== Proteome of basophils sorted from the blood of tumour-free BALB/c mice [1-307 of 3692] ==

Basophils are rare circulating granulocytes that store proteases and histamine in their granules and can shape T-cell responses. Here they were isolated by fluorescence-activated cell sorting from the blood of healthy BALB/c mice. These mice served as the baseline for a study of how basophils change when mice carry 4T1 mammary tumours that metastasise to the lung.

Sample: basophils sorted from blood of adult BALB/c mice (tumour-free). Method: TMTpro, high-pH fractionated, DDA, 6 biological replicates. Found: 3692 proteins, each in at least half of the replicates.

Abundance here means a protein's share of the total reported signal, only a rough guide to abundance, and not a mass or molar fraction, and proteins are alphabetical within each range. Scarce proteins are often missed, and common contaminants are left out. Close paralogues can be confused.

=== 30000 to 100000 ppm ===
H1-3 – Histone H1.3
H2bc9 – Histone H2B type 1-H

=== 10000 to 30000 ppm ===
Actb – Actin, cytoplasmic 1
H2ac11 – Histone H2A type 1-G
H2bc26 – Histone H2B type 3-B
H3c14 – H3 clustered histone 14
Mcpt8 – Mast cell protease 8
Myh9 – Myosin-9
Prss34 – Mast cell protease-11
Tln1 – Talin-1
Tmsb4x – Thymosin beta-4

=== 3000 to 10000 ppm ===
Anxa1 – Annexin A1
Calm2 – Calmodulin-2
Calr – Calreticulin
Coro1a – Coronin-1A
Eef1a1 – Elongation factor 1-alpha 1
Eno1 – Alpha-enolase
Flna – Filamin-A
Flnb – Filamin-B
Gapdhrt – Glyceraldehyde-3-phosphate dehydrogenase
H1-2 – Histone H1.2
H1-4 – Histone H1.4
H4c1 – Histone H4
Hsp90b1 – Endoplasmin
Hspa8 – Heat shock cognate 71 kDa protein
Lcp1 – Plastin-2
Lgals1 – Galectin-1
Lmnb1 – Lamin-B1
Msn – Moesin
Pdia3 – Protein disulfide-isomerase A3
Pfn1 – Profilin-1
Plec – Plectin
Tagln2 – Transgelin-2
Taldo1 – Transaldolase
Tpm3 – Tropomyosin alpha-3 chain
Vcl – Vinculin
Vim – Vimentin

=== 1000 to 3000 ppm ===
Aco2 – Aconitate hydratase, mitochondrial
Actn4 – Alpha-actinin-4
Aldh2 – Aldehyde dehydrogenase, mitochondrial
Aldoa – Fructose-bisphosphate aldolase A
Ank1 – Ankyrin-1
Anxa2 – Annexin A2
Anxa6 – Annexin
Arhgdia – Rho GDP-dissociation inhibitor 1
Arhgdib – Rho GDP-dissociation inhibitor 2
Arpc2 – Actin-related protein 2/3 complex subunit 2
Arsb – Arylsulfatase B
Atp2a3 – Sarcoplasmic/endoplasmic reticulum calcium ATPase 3
Atp5f1a – ATP synthase F(1) complex subunit alpha, mitochondrial
Atp5f1b – ATP synthase F(1) complex catalytic subunit beta, mitochondrial
Canx – Calnexin
Cap1 – Adenylyl cyclase-associated protein 1
Cbx3 – Chromobox protein homolog 3
Cfl1 – Cofilin-1
Cltc – Clathrin heavy chain
Cotl1 – Coactosin-like protein
Cs – Citrate synthase, mitochondrial
Ddx5 – Probable ATP-dependent RNA helicase DDX5
Dync1h1 – Cytoplasmic dynein 1 heavy chain 1
Eef2 – Elongation factor 2
Epb41 – Protein 4.1
Esyt1 – Extended synaptotagmin-1
Fermt3 – Fermitin family homolog 3
Fga – Fibrinogen alpha chain
Fgb – Fibrinogen beta chain
Glud1 – Glutamate dehydrogenase 1, mitochondrial
Gpi – Glucose-6-phosphate isomerase
Gsn – Gelsolin
H1-0 – Histone H1.0
H1-5 – Histone H1.5
Hbb-b1 – Hemoglobin subunit beta-1
Hk1 – Hexokinase-1
Hmgb1 – High mobility group protein B1
Hmgb2 – High mobility group protein B2
Hmgn2 – Non-histone chromosomal protein HMG-17
Hnrnpa2b1 – Heterogeneous nuclear ribonucleoprotein A2/B1
Hnrnpa3 – Heterogeneous nuclear ribonucleoprotein A3
Hnrnpab – Heterogeneous nuclear ribonucleoprotein A/B
Hnrnpc – Heterogeneous nuclear ribonucleoproteins C1/C2
Hnrnpd – Heterogeneous nuclear ribonucleoprotein D0
Hnrnpk – Heterogeneous nuclear ribonucleoprotein K
Hnrnpm – Heterogeneous nuclear ribonucleoprotein M
Hnrnpu – Heterogeneous nuclear ribonucleoprotein U
Hsp90aa1 – Heat shock protein HSP 90-alpha
Hsp90ab1 – Heat shock protein HSP 90-beta
Hspa4 – Heat shock 70 kDa protein 4
Hspa5 – Endoplasmic reticulum chaperone BiP
Hspd1 – 60 kDa heat shock protein, mitochondrial
Iqgap1 – Ras GTPase-activating-like protein IQGAP1
Itgb2 – Integrin beta-2
Khsrp – Far upstream element-binding protein 2
Lbr – Delta(14)-sterol reductase LBR
Ldha – L-lactate dehydrogenase
Lta4h – Leukotriene A-4 hydrolase
Man2b1 – Lysosomal alpha-mannosidase
Mdh1 – Malate dehydrogenase
Mdh2 – Malate dehydrogenase, mitochondrial
Mki67 – Proliferation marker protein Ki-67
Myl6 – Myosin light polypeptide 6
Ncl – Nucleolin
Niban1 – Protein Niban 1
Nme1nme2 – Nucleoside diphosphate kinase
Npm1 – Nucleophosmin
Numa1 – Nuclear mitotic apparatus protein 1
P4hb – Protein disulfide-isomerase
Park7 – Parkinson disease protein 7 homolog
Pcbp1 – Poly(rC)-binding protein 1
Pdia4 – Protein disulfide-isomerase A4
Pfkp – ATP-dependent 6-phosphofructokinase
Pgam1 – Phosphoglycerate mutase 1
Pgd – 6-phosphogluconate dehydrogenase, decarboxylating
Pgk1 – Phosphoglycerate kinase 1
Pkm – Pyruvate kinase PKM
Ppia – Peptidyl-prolyl cis-trans isomerase A
Ppib – Peptidyl-prolyl cis-trans isomerase B
Prdx1 – Peroxiredoxin-1
Prdx2 – Peroxiredoxin-2
Prdx6 – Peroxiredoxin-6
Pygl – Glycogen phosphorylase, liver form
Rpl3 – Large ribosomal subunit protein uL3
Rpl7 – Large ribosomal subunit protein uL30
Rpn1 – Dolichyl-diphosphooligosaccharide--protein glycosyltransferase subunit 1
Rps27a – Ubiquitin-ribosomal protein eS31 fusion protein
Rrbp1 – Ribosome-binding protein 1
Serpinb1a – Leukocyte elastase inhibitor A
Set – Protein SET
Sfpq – Splicing factor proline/glutamine rich (polypyrimidine tract binding protein associated)
Slc25a5 – ADP/ATP translocase 2
Slc3a2 – Amino acid transporter heavy chain SLC3A2
Sod1 – Superoxide dismutase [Cu-Zn]
Sptan1 – Spectrin alpha chain, non-erythrocytic 1
Sptbn1 – Spectrin beta chain, non-erythrocytic 1
Stip1 – Stress-induced-phosphoprotein 1
Syne1 – Nesprin-1
Tf – Serotransferrin
Thbs1 – Thrombospondin-1
Tkt – Transketolase
Tpi1 – Triosephosphate isomerase
Tpr – Nucleoprotein TPR
Tuba1a – Tubulin alpha-1A chain
Tubb4b – Tubulin beta-4B chain
Uba1 – Ubiquitin-like modifier-activating enzyme 1
Vcp – Transitional endoplasmic reticulum ATPase
Wdr1 – WD repeat-containing protein 1
Ywhae – 14-3-3 protein epsilon
Ywhaz – 14-3-3 protein zeta/delta

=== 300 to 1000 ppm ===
Acly – ATP-citrate synthase
Actr2 – Actin-related protein 2
Actr3 – Actin-related protein 3
Add1 – Alpha-adducin
Ahcy – Adenosylhomocysteinase
Alox15 – Polyunsaturated fatty acid lipoxygenase ALOX15
Alox5 – Polyunsaturated fatty acid 5-lipoxygenase
Alox5ap – Arachidonate 5-lipoxygenase-activating protein
Anxa3 – Annexin A3
Anxa5 – Annexin A5
Ap2b1 – AP-2 complex subunit beta
Arhgap45 – Rho GTPase activating protein 45
Arhgef1 – Rho guanine nucleotide exchange factor 1
Arpc1b – Actin-related protein 2/3 complex subunit
Arpc5 – Actin-related protein 2/3 complex subunit 5
Bin2 – Bridging integrator 2
Ca2 – Carbonic anhydrase 2
Capzb – F-actin-capping protein subunit beta
Cat – Catalase
Cct2 – T-complex protein 1 subunit beta
Cct3 – T-complex protein 1 subunit gamma
Cct4 – T-complex protein 1 subunit delta
Cct5 – T-complex protein 1 subunit epsilon
Cct6a – T-complex protein 1 subunit zeta
Cct8 – T-complex protein 1 subunit theta
Cdc42 – Cell division control protein 42 homolog
Clic1 – Chloride intracellular channel protein 1
Cnn2 – Calponin-2
Copa – Coatomer subunit alpha
Coro1b – Coronin-1B
Coro7 – Coronin-7
Ctsd – Cathepsin D
Ctsg – Cathepsin G
Ddx39b – Spliceosome RNA helicase Ddx39b
Dek – Protein DEK
Dhx9 – ATP-dependent RNA helicase A
Diaph1 – Protein diaphanous homolog 1
Dnm2 – Dynamin-2
Dock2 – Dedicator of cytokinesis protein 2
Dock8 – Dedicator of cytokinesis protein 8
Eef1g – Elongation factor 1-gamma
Eif3a – Eukaryotic translation initiation factor 3 subunit A
Eif4a1 – Eukaryotic initiation factor 4A-I
Eif5a – Eukaryotic translation initiation factor 5A-1
Etfa – Electron transfer flavoprotein subunit alpha, mitochondrial
Ezr – Ezrin
Fgg – Fibrinogen gamma chain
Fh – Fumarate hydratase, mitochondrial
Fmnl1 – Formin-like 1
Fyb1 – FYN-binding protein 1
G6pdx – Glucose-6-phosphate 1-dehydrogenase X
Ganab – Neutral alpha-glucosidase AB
Gdi2 – Rab GDP dissociation inhibitor beta
Gm2a – Ganglioside GM2 activator
Gnai2 – Guanine nucleotide-binding protein G(i) subunit alpha-2
Gnb2 – Guanine nucleotide binding protein (G protein), beta 2
Got2 – Aspartate aminotransferase, mitochondrial
Gpx1 – Glutathione peroxidase 1
Gusb – Beta-glucuronidase
H2ac21 – Histone H2A type 2-B
H2ax – Histone H2AX
Hadha – Trifunctional enzyme subunit alpha, mitochondrial
Hcls1 – Hematopoietic lineage cell-specific protein
Hdgf – Heparin binding growth factor
Hk2 – Hexokinase-2
Hk3 – Hexokinase-3
Hmgn5 – High mobility group nucleosome-binding domain-containing protein 5
Hnrnpl – Heterogeneous nuclear ribonucleoprotein L
Hnrnpul2 – Heterogeneous nuclear ribonucleoprotein U-like protein 2
Hp1bp3 – Heterochromatin protein 1-binding protein 3
Hspa9 – Stress-70 protein, mitochondrial
Hyou1 – Hypoxia up-regulated protein 1
Idh1 – Isocitrate dehydrogenase [NADP] cytoplasmic
Idh2 – Isocitrate dehydrogenase [NADP], mitochondrial
IGHE – Immunoglobulin heavy constant epsilon
Immt – MICOS complex subunit Mic60
Inpp5d – Phosphatidylinositol 3,4,5-trisphosphate 5-phosphatase 1
Itgal – Integrin alpha-L
Itgb1 – Integrin beta-1
Itgb3 – Integrin beta-3
Kat6a – Histone acetyltransferase
Lgals3 – Galectin-3
Lgals3bp – Galectin-3-binding protein
Lmnb2 – Lamin-B2
Lsp1 – Lymphocyte-specific protein 1
Mlec – Malectin
Mthfd1l – Monofunctional C1-tetrahydrofolate synthase, mitochondrial
Myl12b – Myosin regulatory light chain 12B
Myo1f – Myosin IF
Ncf1 – Neutrophil cytosolic factor 1
Nedd4 – E3 ubiquitin-protein ligase NEDD4
Nherf1 – Na(+)/H(+) exchange regulatory cofactor NHE-RF1
Nono – Non-POU domain-containing octamer-binding protein
Pa2g4 – Proliferation-associated protein 2G4
Pdcd6ip – Programmed cell death 6-interacting protein
Pdia6 – Protein disulfide-isomerase A6
Ppp1ca – Serine/threonine-protein phosphatase PP1-alpha catalytic subunit
Ppp2r1a – Serine/threonine-protein phosphatase 2A 65 kDa regulatory subunit A alpha isoform
Prdx5 – Peroxiredoxin-5, mitochondrial
Prkar1a – cAMP-dependent protein kinase type I-alpha regulatory subunit
Prkcd – Protein kinase C delta type
Prpf8 – Pre-mRNA-processing-splicing factor 8
Psip1 – PC4 and SFRS1-interacting protein
Psma1 – Proteasome subunit alpha type-1
Psma3 – Proteasome subunit alpha type-3
Psme1 – Proteasome activator complex subunit 1
Ptbp1 – Polypyrimidine tract-binding protein 1
Ptma – Prothymosin alpha
Ptpn6 – Tyrosine-protein phosphatase non-receptor type 6
Ptprc – Receptor-type tyrosine-protein phosphatase C
Rab11b – Ras-related protein Rab-11B
Rab1a – Ras-related protein Rab-1A
Rab44 – Ras-related protein Rab-44
Rack1 – Small ribosomal subunit protein RACK1
Rap1a – Ras-related protein Rap-1A
Rbmx – RNA-binding motif protein, X chromosome
Rcc2 – Protein RCC2
Rpl10a – Ribosomal protein
Rpl13 – Large ribosomal subunit protein eL13
Rpl5 – Large ribosomal subunit protein uL18
Rpl6 – Large ribosomal subunit protein eL6
Rplp0 – Large ribosomal subunit protein uL10
Rps10 – Small ribosomal subunit protein eS10
Rps16 – Small ribosomal subunit protein uS9
Rps18-ps6 – Small ribosomal subunit protein uS13
Rps2 – Small ribosomal subunit protein uS5
Rps3 – Small ribosomal subunit protein uS3
Rps3a – Small ribosomal subunit protein eS1
Rps4x – Small ribosomal subunit protein eS4
Rps6 – Small ribosomal subunit protein eS6
Rps6ka3 – Ribosomal protein S6 kinase alpha-3
Rps9 – Small ribosomal subunit protein uS4
Scp2 – Sterol carrier protein 2
Septin7 – Septin
Septin9 – Septin-9
Serpina1a – Serine (or cysteine) peptidase inhibitor, clade A, member 1A
Sf3b3 – Splicing factor 3B subunit 3
Sh3bgrl3 – SH3 domain-binding glutamic acid-rich-like protein 3
Slc25a3 – Solute carrier family 25 member 3
Smarca5 – SWI/SNF-related matrix-associated actin-dependent regulator of chromatin subfamily A member 5
Smc1a – Structural maintenance of chromosomes protein 1A
Smc3 – Structural maintenance of chromosomes protein 3
Snd1 – Staphylococcal nuclease domain-containing protein 1
Snrnp200 – U5 small nuclear ribonucleoprotein 200 kDa helicase
Ssb – Lupus La protein homolog
Stmn1 – Stathmin
Sun2 – SUN domain-containing protein 2
Syncrip – Heterogeneous nuclear ribonucleoprotein Q
Tcp1 – T-complex protein 1 subunit alpha
Thrap3 – Thyroid hormone receptor-associated protein 3
Top1 – DNA topoisomerase 1
Top2b – DNA topoisomerase 2-beta
Tpm4 – Tropomyosin alpha-4 chain
Trim28 – Transcription intermediary factor 1-beta
Twf2 – Twinfilin-2
Ube2l3 – Ubiquitin-conjugating enzyme E2 L3
Uggt1 – UDP-glucose:glycoprotein glucosyltransferase 1
Vars1 – Valine--tRNA ligase
Vdac2 – Non-selective voltage-gated ion channel VDAC2
Ywhah – 14-3-3 protein eta

Two basophil granule proteases, mast cell protease 8 (Mcpt8) and mast cell protease-11 (Prss34), rank among the most abundant proteins, which fits the identity of the sorted cells. Alongside them come histones and the actin cytoskeleton, including myosin-9, talin-1, filamin-A and vinculin. Red-cell and plasma proteins and the neutrophil enzyme myeloperoxidase also rank high, some above the basophil proteases, so the sorted material is less pure than its name suggests. Values are each protein's share of the total signal, not absolute amounts.